LOC100284247 Putative mitochondrial-processing peptidase subunit alpha-2 chloroplastic/mitochondrial in Zea mays

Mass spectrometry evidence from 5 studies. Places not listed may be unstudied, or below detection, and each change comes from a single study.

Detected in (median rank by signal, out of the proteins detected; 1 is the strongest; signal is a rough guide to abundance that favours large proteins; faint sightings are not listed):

* root (Zea mays with Herbaspirillum seropedicae) | #190 of 1000 (1 study)
* root | #210 of 1000 (3 studies, 120 to 220)
* leaf | #420 of 1500 (3 studies, 400 to 570)

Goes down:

* leaves of popcorn maize seedlings of the osmotic-tolerant inbred line 1824-2 | PEG osmotic stress vs control in tolerant line | 1.8x (n=3)
* leaves of popcorn maize seedlings of the osmotic-sensitive inbred line 1877-3 | PEG osmotic stress vs control in sensitive line | 1.8x (n=3)